Rattus norvegicus Fanci (FA complementation group I)

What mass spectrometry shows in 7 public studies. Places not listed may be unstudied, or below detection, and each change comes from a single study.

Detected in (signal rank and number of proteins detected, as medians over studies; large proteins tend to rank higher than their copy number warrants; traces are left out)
• INS-1E cells  rank 2100 of 10000 (1 study)
• heart primordium  rank 2000 of 7200 (1 study)
• astrocytes  rank 1500 of 3700 (1 study)
• primitive heart tube  rank 2800 of 7100 (1 study)
• RCS cells  rank 2200 of 3400 (1 study)

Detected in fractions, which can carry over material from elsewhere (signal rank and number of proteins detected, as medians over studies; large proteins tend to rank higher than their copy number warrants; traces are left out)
• INS-1E cells, membranes  rank 1700 of 9300 (1 study)
• INS-1E cells, nucleus  rank 2000 of 9300 (1 study)
• INS-1E cells, cytoplasm  rank 1800 of 6800 (1 study)

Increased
• bile acid diet (1% w/w, 10 days) vs control diet — colonic epithelial cells isolated from male Wistar Munich rats — 1.3× (n=5)
• 3 h after oleic acid vs before treatment — lung tissue of rats — 2.2× (n=3)

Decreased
• 1 day of differentiation vs undifferentiated myoblasts — membrane-enriched fraction of rat L6 myoblast cell line differentiated into myotubes — 1.5× (n=3)
• 3 days of differentiation vs undifferentiated myoblasts — membrane-enriched fraction of rat L6 myoblast cell line differentiated into myotubes — 1.5× (n=3)
• 7-day myotubes vs undifferentiated myoblasts — membrane-enriched fraction of rat L6 myoblast cell line differentiated into myotubes — 1.5× (n=3)